**Rattus norvegicus Rps6ka4 – Ribosomal protein S6 kinase [D3ZSB7]**

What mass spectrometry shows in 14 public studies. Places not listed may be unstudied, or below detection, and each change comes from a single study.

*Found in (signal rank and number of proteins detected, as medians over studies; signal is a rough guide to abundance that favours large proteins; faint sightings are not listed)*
- INS-1E cells [no. 2500 of 10000 (1 study)]
- oligodendrocyte precursor cells [no. 2000 of 3400 (1 study)]
- lung [no. 3100 of 7600 (2 studies, 3000 to 3100)]
- astrocytes [no. 2400 of 3700 (1 study)]
- nucleus accumbens [no. 3300 of 5900 (2 studies, 2200 to 4400)]
- NR8383 cells [no. 3600 of 6000 (1 study)]
- cerebellum molecular layer [no. 3300 of 5100 (1 study)]
- cultured neuronal cells [no. 3800 of 6300 (1 study)]
- neurointermediate lobe of pituitary [no. 4700 of 7300 (2 studies, 4400 to 4900)]
- frontal cortex [no. 4500 of 6700 (1 study)]

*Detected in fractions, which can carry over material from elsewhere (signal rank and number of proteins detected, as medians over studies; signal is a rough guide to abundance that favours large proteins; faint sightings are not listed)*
- INS-1E cells, cytoplasm [no. 1600 of 6800 (1 study)]

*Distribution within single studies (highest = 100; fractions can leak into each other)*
- fractions of INS-1E cells: cytoplasm 100, whole 55, membranes 35, nucleus 23

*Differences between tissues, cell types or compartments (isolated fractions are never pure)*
- membrane fraction vs total lysate [Rattus norvegicus INS-1E cells]: 1.9x lower (n=3)
- nucleus vs total lysate [Rattus norvegicus INS-1E cells]: 2.5x lower (n=3)

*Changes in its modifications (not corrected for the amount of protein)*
- S343 and/or S347 phosphorylation (D3ZSB7): hyperosmotic stress vs untreated [differentiated rat L6 myotubes]: 2.6x higher (n=3)